# Dmel\CG17883 (RE60063p) in Drosophila melanogaster

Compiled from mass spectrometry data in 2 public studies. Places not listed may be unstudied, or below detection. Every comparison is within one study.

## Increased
  dissected guts of adult male Drosophila melanogaster; P. entomophila infection (16 h) vs uninfected: quantified only in male 16 h infected (n=5)
  dissected guts of adult female Drosophila melanogaster; P. entomophila infection (16 h) vs uninfected: 1.8× (n=5)

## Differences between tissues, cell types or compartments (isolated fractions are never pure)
  Drosophila melanogaster; jump muscle vs flight muscle: 1.3× higher (n=2)